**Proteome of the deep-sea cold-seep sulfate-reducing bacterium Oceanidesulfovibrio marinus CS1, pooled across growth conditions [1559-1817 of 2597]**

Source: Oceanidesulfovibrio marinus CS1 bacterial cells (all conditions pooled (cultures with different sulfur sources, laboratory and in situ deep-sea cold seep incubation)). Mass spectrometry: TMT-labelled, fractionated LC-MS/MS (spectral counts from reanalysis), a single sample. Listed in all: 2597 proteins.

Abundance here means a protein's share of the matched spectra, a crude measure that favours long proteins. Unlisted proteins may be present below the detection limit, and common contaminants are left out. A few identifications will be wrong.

| Rank | Gene name | Protein name | Share (ppm) |
| --- | --- | --- | --- |
| 1559 | E8L03_14140 | Flagellar motility protein MotE, a chaperone for MotC folding | 170 |
| 1560 | E8L03_14930 | Leucine-binding protein domain-containing protein | 170 |
| 1561 | E8L03_02285 | Short chain dehydrogenase | 170 |
| 1562 | casB | Type I-E CRISPR-associated protein Cse2/CasB | 170 |
| 1563 | dacB | D-alanyl-D-alanine carboxypeptidase/D-alanyl-D-alanine-endopeptidase | 170 |
| 1564 | E8L03_12530 | Phosphoenolpyruvate synthase | 170 |
| 1565 | DQK91_00950 | Glycosyltransferase | 170 |
| 1566 | DQK91_02360 | Tripartite tricarboxylate transporter substrate binding protein | 170 |
| 1567 | DQK91_13320 | HAD family phosphatase | 170 |
| 1568 | E8L03_20640 | histidine kinase | 170 |
| 1569 | E8L03_13935 | DUF4019 domain-containing protein | 170 |
| 1570 | DQK91_01365 | Carboxypeptidase regulatory-like domain-containing protein | 170 |
| 1571 | DQK91_05400 | UDP-N-acetylglucosamine 2-epimerase (non-hydrolyzing) | 170 |
| 1572 | DQK91_14380 | Hydrogenase | 170 |
| 1573 | E8L03_01100 | Na(+)/H(+) antiporter subunit D | 170 |
| 1574 | DQK91_19400 | Response regulator | 170 |
| 1575 | E8L03_17280 | Biotin--protein ligase | 170 |
| 1576 | E8L03_13040 | Glycosyltransferase family 1 protein | 170 |
| 1577 | E8L03_13050 | Glycosyltransferase family 4 protein | 170 |
| 1578 | E8L03_04065 | HDOD domain-containing protein | 170 |
| 1579 | purU | Formyltetrahydrofolate deformylase | 170 |
| 1580 | DQK91_07405 | Rrf2 family transcriptional regulator | 170 |
| 1581 | ispE | 4-diphosphocytidyl-2-C-methyl-D-erythritol kinase | 170 |
| 1582 | DQK91_20895 | PTS sugar transporter subunit IIA | 170 |
| 1583 | DQK91_21245 | Bacterial Pleckstrin homology domain-containing protein | 170 |
| 1584 | E8L03_19735 | AsmA-like C-terminal domain-containing protein | 170 |
| 1585 | E8L03_12535 | PEP-utilising enzyme mobile domain-containing protein | 170 |
| 1586 | DQK91_06210 | Pseudouridine synthase | 170 |
| 1587 | DQK91_09400 | Adenylyl-sulfate kinase | 170 |
| 1588 | DQK91_16995 | AcrB/AcrD/AcrF family protein | 170 |
| 1589 | E8L03_19990 | DUF3574 domain-containing protein | 170 |
| 1590 | DQK91_04035 | Cell division ATP-binding protein FtsE | 170 |
| 1591 | DQK91_03135 | Phosphoesterase | 170 |
| 1592 | DQK91_07355 | 3'-5' exonuclease domain-containing protein 2 | 170 |
| 1593 | E8L03_14600 | Chemotaxis protein CheW | 170 |
| 1594 | E8L03_13150 | 3-hydroxyacyl-CoA dehydrogenase family protein | 170 |
| 1595 | E8L03_06205 | GAK system CofD-like protein | 170 |
| 1596 | DQK91_09985 | PHP domain-containing protein | 170 |
| 1597 | ribB | 3,4-dihydroxy-2-butanone 4-phosphate synthase | 170 |
| 1598 | mrdA | Penicillin-binding protein 2 | 170 |
| 1599 | E8L03_19945 | histidine kinase | 170 |
| 1600 | E8L03_10995 | DNA repair exonuclease | 170 |
| 1601 | rpmB | Large ribosomal subunit protein bL28 | 170 |
| 1602 | DQK91_16185 | Polysaccharide export outer membrane protein | 170 |
| 1603 | DQK91_15585 | Uncharacterized protein | 170 |
| 1604 | DQK91_08960 | Cold-shock protein | 170 |
| 1605 | DQK91_04265 | Uncharacterized protein | 170 |
| 1606 | DQK91_20005 | Dihydroorotate dehydrogenase electron transfer subunit | 170 |
| 1607 | DQK91_19370 | Small-conductance mechanosensitive channel | 170 |
| 1608 | DQK91_18355 | Nitronate monooxygenase | 170 |
| 1609 | DQK91_17195 | Uncharacterized protein | 170 |
| 1610 | E8L03_08525 | histidine kinase | 170 |
| 1611 | E8L03_11540 | Zinc dependent phospholipase C | 170 |
| 1612 | E8L03_13020 | Glycosyltransferase family 4 protein | 170 |
| 1613 | metXA | Homoserine O-acetyltransferase | 170 |
| 1614 | DQK91_03190 | Chloride channel protein | 170 |
| 1615 | E8L03_13945 | Glycosyltransferase family 2 protein | 170 |
| 1616 | DQK91_15765 | ABC transporter domain-containing protein | 170 |
| 1617 | DQK91_11790 | TraR/DksA family transcriptional regulator | 170 |
| 1618 | DQK91_18140 | Magnesium chelatase | 170 |
| 1619 | E8L03_17880 | SWIM-type domain-containing protein | 170 |
| 1620 | tsaB | tRNA (Adenosine(37)-N6)-threonylcarbamoyltransferase complex dimerization subunit type 1 TsaB | 170 |
| 1621 | E8L03_00295 | histidine kinase | 170 |
| 1622 | DQK91_08405 | ABC transporter ATP-binding protein | 170 |
| 1623 | DQK91_05645 | Alcohol dehydrogenase | 170 |
| 1624 | DQK91_11415 | Sigma-54-dependent Fis family transcriptional regulator | 170 |
| 1625 | E8L03_07460 | Carbon monoxide dehydrogenase | 170 |
| 1626 | E8L03_19275 | Uncharacterized protein | 170 |
| 1627 | E8L03_11095 | Uncharacterized protein | 150 |
| 1628 | E8L03_05805 | DUF362 domain-containing protein | 150 |
| 1629 | E8L03_08555 | D-alanyl-D-alanine dipeptidase | 150 |
| 1630 | E8L03_01225 | Dehydrogenase | 150 |
| 1631 | DQK91_02060 | Flagellin | 150 |
| 1632 | E8L03_13210 | PAS domain-containing protein | 150 |
| 1633 | DQK91_04900 | ABC transporter ATP-binding protein | 150 |
| 1634 | DQK91_19220 | Amino acid ABC transporter ATP-binding protein | 150 |
| 1635 | E8L03_12880 | LTXXQ motif family protein | 150 |
| 1636 | E8L03_20090 | TIGR03067 domain-containing protein | 150 |
| 1637 | E8L03_14905 | Uncharacterized protein | 150 |
| 1638 | E8L03_01935 | Cupin domain-containing protein | 150 |
| 1639 | E8L03_19235 | Leucine-binding protein domain-containing protein | 150 |
| 1640 | E8L03_16715 | Phosphate/phosphite/phosphonate ABC transporter substrate-binding protein | 150 |
| 1641 | DQK91_07960 | Transcriptional regulator | 150 |
| 1642 | E8L03_09545 | Phosphatidate cytidylyltransferase | 150 |
| 1643 | DQK91_03670 | histidine kinase | 150 |
| 1644 | DQK91_01895 | YkgJ family cysteine cluster protein | 150 |
| 1645 | E8L03_03175 | PAS domain-containing protein | 150 |
| 1646 | E8L03_16390 | 5-formyltetrahydrofolate cyclo-ligase | 150 |
| 1647 | E8L03_00305 | Sirohydrochlorin cobaltochelatase | 150 |
| 1648 | E8L03_16245 | tRNA 2-thiocytidine biosynthesis protein TtcA | 150 |
| 1649 | E8L03_19900 | Uncharacterized protein | 150 |
| 1650 | E8L03_19750 | DUF1634 domain-containing protein | 150 |
| 1651 | E8L03_10730 | Uncharacterized protein | 150 |
| 1652 | DQK91_06725 | Uncharacterized protein | 150 |
| 1653 | DQK91_05065 | P-II family nitrogen regulator | 150 |
| 1654 | DQK91_12945 | DUF296 domain-containing protein | 150 |
| 1655 | DQK91_17815 | Response regulator | 150 |
| 1656 | E8L03_17080 | Glycosyltransferase family 4 protein | 150 |
| 1657 | DQK91_21775 | Cysteine hydrolase | 150 |
| 1658 | E8L03_17735 | HAMP domain-containing protein | 150 |
| 1659 | mutL | DNA mismatch repair protein MutL | 150 |
| 1660 | E8L03_14045 | GAF domain-containing protein | 150 |
| 1661 | DQK91_09305 | Uncharacterized protein | 150 |
| 1662 | DQK91_00165 | FAD-binding protein | 150 |
| 1663 | rsmA | Ribosomal RNA small subunit methyltransferase A | 150 |
| 1664 | mqnA | Chorismate dehydratase | 150 |
| 1665 | DQK91_06235 | Transcriptional regulator | 150 |
| 1666 | ccmA | Heme ABC exporter ATP-binding protein CcmA | 150 |
| 1667 | rpmI | Large ribosomal subunit protein bL35 | 150 |
| 1668 | E8L03_17795 | ExbD/TolR family protein | 150 |
| 1669 | E8L03_19450 | UPF0173 metal-dependent hydrolase E8L03_19450 | 150 |
| 1670 | E8L03_17965 | Anti-sigma factor antagonist | 150 |
| 1671 | DQK91_08860 | Dabb family protein | 150 |
| 1672 | rplD | Large ribosomal subunit protein uL4 | 150 |
| 1673 | cas1 | CRISPR-associated endonuclease Cas1 | 150 |
| 1674 | E8L03_16410 | SH3 domain-containing protein | 150 |
| 1675 | E8L03_15530 | Adenosylcobinamide kinase | 150 |
| 1676 | DQK91_12885 | CheW-like domain-containing protein | 150 |
| 1677 | DQK91_05085 | P-II family nitrogen regulator | 150 |
| 1678 | E8L03_10670 | (2Fe-2S)-binding protein | 150 |
| 1679 | E8L03_11175 | SDR family oxidoreductase | 150 |
| 1680 | E8L03_18765 | 4Fe-4S dicluster domain-containing protein | 150 |
| 1681 | E8L03_00485 | Dienelactone hydrolase family protein | 150 |
| 1682 | E8L03_06200 | dUTP diphosphatase | 150 |
| 1683 | E8L03_02665 | FHA domain-containing protein | 150 |
| 1684 | DQK91_01505 | Uncharacterized protein | 150 |
| 1685 | DQK91_02665 | Cupin domain-containing protein | 150 |
| 1686 | DQK91_04405 | DUF1847 domain-containing protein | 150 |
| 1687 | amrA | AmmeMemoRadiSam system protein A | 150 |
| 1688 | E8L03_10240 | Cytochrome ubiquinol oxidase subunit I | 150 |
| 1689 | DQK91_06985 | O-acetyl-ADP-ribose deacetylase | 150 |
| 1690 | DQK91_05630 | DUF169 domain-containing protein | 150 |
| 1691 | DQK91_03335 | DUF1844 domain-containing protein | 150 |
| 1692 | rlmE | Ribosomal RNA large subunit methyltransferase E | 150 |
| 1693 | DQK91_13215 | ABC transporter ATP-binding protein | 150 |
| 1694 | DQK91_14115 | Neelaredoxin | 150 |
| 1695 | DQK91_05405 | Glycosyltransferase | 150 |
| 1696 | DQK91_04805 | Response regulator | 150 |
| 1697 | DQK91_01835 | PAS domain-containing protein | 150 |
| 1698 | cobQ | Cobyric acid synthase | 150 |
| 1699 | DQK91_20990 | HlyD family type I secretion periplasmic adaptor subunit | 150 |
| 1700 | A0A6P1ZG48 | Glycosyltransferase family 2 protein | 150 |
| 1701 | DQK91_11910 | Polyprenyl synthetase family protein | 150 |
| 1702 | DQK91_11175 | Formylmethanofuran dehydrogenase | 150 |
| 1703 | nuoI | NADH-quinone oxidoreductase subunit I | 150 |
| 1704 | nadD | Probable nicotinate-nucleotide adenylyltransferase | 150 |
| 1705 | DQK91_05190 | Tripartite tricarboxylate transporter substrate binding protein | 150 |
| 1706 | DQK91_03080 | diguanylate cyclase | 150 |
| 1707 | E8L03_19415 | Glycosyltransferase | 150 |
| 1708 | DQK91_04955 | ABC transporter ATP-binding protein | 150 |
| 1709 | DQK91_12365 | Sigma-54-dependent Fis family transcriptional regulator | 150 |
| 1710 | prsK | histidine kinase | 150 |
| 1711 | DQK91_12770 | Sigma-54-dependent Fis family transcriptional regulator | 150 |
| 1712 | asnB | asparagine synthase (glutamine-hydrolyzing) | 150 |
| 1713 | glnD | Bifunctional uridylyltransferase/uridylyl-removing enzyme | 150 |
| 1714 | DQK91_08805 | TAXI family TRAP transporter solute-binding subunit | 150 |
| 1715 | treZ | Malto-oligosyltrehalose trehalohydrolase | 150 |
| 1716 | DQK91_13420 | Type II secretion system F family protein | 150 |
| 1717 | E8L03_00315 | histidine kinase | 150 |
| 1718 | E8L03_18695 | Outer membrane lipoprotein-sorting protein | 150 |
| 1719 | DQK91_12115 | HDOD domain-containing protein | 150 |
| 1720 | DQK91_05235 | Type II glyceraldehyde-3-phosphate dehydrogenase | 150 |
| 1721 | DQK91_07425 | Universal stress protein | 150 |
| 1722 | truA | tRNA pseudouridine synthase A | 150 |
| 1723 | DQK91_12505 | Phosphate ABC transporter ATP-binding protein | 150 |
| 1724 | A0A6P1ZJL8 | 3'-phosphate/5'-hydroxy nucleic acid ligase | 150 |
| 1725 | DQK91_02375 | Transcriptional regulator | 150 |
| 1726 | E8L03_01585 | Glycosyltransferase | 150 |
| 1727 | E8L03_19050 | HDOD domain-containing protein | 150 |
| 1728 | E8L03_01620 | AAA family ATPase | 150 |
| 1729 | E8L03_15280 | histidine kinase | 150 |
| 1730 | E8L03_12290 | Repeat domain-containing protein | 150 |
| 1731 | E8L03_10215 | ABC transporter ATP-binding protein | 150 |
| 1732 | E8L03_09710 | 4Fe-4S dicluster domain-containing protein | 150 |
| 1733 | cbiA | Cobyrinate a,c-diamide synthase | 150 |
| 1734 | E8L03_03200 | ATP-binding protein | 150 |
| 1735 | E8L03_10890 | Fic family protein | 150 |
| 1736 | DQK91_04395 | Chemotaxis protein | 150 |
| 1737 | DQK91_08735 | Transcriptional regulator | 150 |
| 1738 | trmJ | tRNA (cytidine/uridine-2'-O-)-methyltransferase TrmJ | 150 |
| 1739 | DQK91_21285 | Response regulatory domain-containing protein | 150 |
| 1740 | DQK91_20675 | ABC transporter ATP-binding protein | 150 |
| 1741 | DQK91_18670 | AraC family transcriptional regulator | 150 |
| 1742 | E8L03_06035 | Aminotransferase | 150 |
| 1743 | cas1e | CRISPR-associated endonuclease Cas1 | 150 |
| 1744 | E8L03_15225 | RsmB/NOP family class I SAM-dependent RNA methyltransferase | 150 |
| 1745 | DQK91_10450 | diguanylate cyclase | 150 |
| 1746 | DQK91_00345 | Isoprenyl transferase | 150 |
| 1747 | DQK91_09140 | AlgX/AlgJ SGNH hydrolase-like domain-containing protein | 150 |
| 1748 | E8L03_10695 | Tetratricopeptide repeat-containing protein | 150 |
| 1749 | DQK91_08465 | TrkA family potassium uptake protein | 150 |
| 1750 | E8L03_00745 | FAD-binding FR-type domain-containing protein | 150 |
| 1751 | E8L03_11210 | SDR family oxidoreductase | 150 |
| 1752 | DQK91_20880 | PTS mannose/fructose/sorbose transporter subunit IIB | 150 |
| 1753 | DQK91_09115 | Group 1 glycosyl transferase | 150 |
| 1754 | E8L03_07805 | Fused response regulator/phosphatase | 150 |
| 1755 | E8L03_08540 | DUF2239 family protein | 150 |
| 1756 | mutM | Formamidopyrimidine-DNA glycosylase | 150 |
| 1757 | E8L03_16755 | HhH-GPD domain-containing protein | 150 |
| 1758 | DQK91_17590 | Serine/threonine protein kinase | 150 |
| 1759 | rapZ | RNase adapter RapZ | 150 |
| 1760 | DQK91_15305 | Ribose-phosphate pyrophosphokinase N-terminal domain-containing protein | 150 |
| 1761 | cbiD | Cobalt-precorrin-5B C(1)-methyltransferase | 150 |
| 1762 | DQK91_03110 | Sigma-54-dependent Fis family transcriptional regulator | 150 |
| 1763 | DQK91_05390 | Polysaccharide deacetylase | 150 |
| 1764 | DQK91_00440 | NAD(P)/FAD-dependent oxidoreductase | 150 |
| 1765 | DQK91_13065 | Hemolysin, contains CBS domains | 150 |
| 1766 | E8L03_05500 | SGNH/GDSL hydrolase family protein | 150 |
| 1767 | E8L03_10635 | PAS domain-containing sensor histidine kinase | 150 |
| 1768 | DQK91_20570 | AarF/ABC1/UbiB kinase family protein | 150 |
| 1769 | coaE | Dephospho-CoA kinase | 150 |
| 1770 | DQK91_13180 | Alcohol dehydrogenase | 150 |
| 1771 | DQK91_01495 | EAL domain-containing protein | 150 |
| 1772 | DQK91_06220 | TetR/AcrR family transcriptional regulator | 150 |
| 1773 | DQK91_05445 | Glycosyltransferase family 1 protein | 150 |
| 1774 | E8L03_00905 | Dihydrodipicolinate synthase family protein | 150 |
| 1775 | E8L03_14935 | Tetratricopeptide repeat protein | 150 |
| 1776 | E8L03_11875 | Molybdopterin molybdenumtransferase | 150 |
| 1777 | E8L03_16265 | DUF4340 domain-containing protein | 150 |
| 1778 | E8L03_02340 | Class I SAM-dependent methyltransferase | 150 |
| 1779 | DQK91_07750 | Uncharacterized protein | 150 |
| 1780 | A0A6P1ZK08 | DUF1835 domain-containing protein | 150 |
| 1781 | DQK91_21095 | TIGR00266 family protein | 150 |
| 1782 | E8L03_02565 | DUF429 domain-containing protein | 150 |
| 1783 | E8L03_08950 | Uncharacterized protein | 150 |
| 1784 | map | Methionine aminopeptidase | 150 |
| 1785 | DQK91_12065 | PilZ domain-containing protein | 150 |
| 1786 | rpmD | 50S ribosomal protein L30 | 150 |
| 1787 | DQK91_10345 | PAS domain-containing protein | 150 |
| 1788 | DQK91_20660 | Uncharacterized protein | 150 |
| 1789 | DQK91_11545 | Uncharacterized protein | 150 |
| 1790 | E8L03_09180 | Uncharacterized protein | 150 |
| 1791 | tgt | Queuine tRNA-ribosyltransferase | 150 |
| 1792 | DQK91_13345 | Flagellin | 130 |
| 1793 | DQK91_01830 | Uncharacterized protein | 130 |
| 1794 | rseP | Zinc metalloprotease | 130 |
| 1795 | DQK91_05350 | Glycosyltransferase 2-like domain-containing protein | 130 |
| 1796 | DQK91_05295 | SDR family oxidoreductase | 130 |
| 1797 | DQK91_08725 | DUF58 domain-containing protein | 130 |
| 1798 | DQK91_05255 | 2-deoxy-D-gluconate 3-dehydrogenase | 130 |
| 1799 | E8L03_20220 | Glycosyltransferase family 4 protein | 130 |
| 1800 | DQK91_11880 | FlgO domain-containing protein | 130 |
| 1801 | E8L03_11895 | Class I SAM-dependent methyltransferase | 130 |
| 1802 | E8L03_17635 | Class I SAM-dependent methyltransferase | 130 |
| 1803 | DQK91_08280 | Pyruvoyl-dependent arginine decarboxylase AaxB | 130 |
| 1804 | DQK91_18325 | ABC transporter substrate-binding protein | 130 |
| 1805 | E8L03_08800 | histidine kinase | 130 |
| 1806 | DQK91_19550 | ABC transporter permease | 130 |
| 1807 | E8L03_03410 | Phenylphosphate carboxylase subunit delta | 130 |
| 1808 | eutC | Ectoine utilization protein EutC | 130 |
| 1809 | E8L03_03010 | Glycosyltransferase | 130 |
| 1810 | E8L03_11220 | Glycosyltransferase family 2 protein | 130 |
| 1811 | E8L03_18360 | HD-GYP domain-containing protein | 130 |
| 1812 | E8L03_17885 | CBM11 domain-containing protein | 130 |
| 1813 | cysQ | 3'(2'),5'-bisphosphate nucleotidase CysQ | 130 |
| 1814 | prmA | Ribosomal protein L11 methyltransferase | 130 |
| 1815 | E8L03_03160 | Flavodoxin family protein | 130 |
| 1816 | flgL | Flagellar hook-associated protein 3 | 130 |
| 1817 | queH | Epoxyqueuosine reductase QueH | 130 |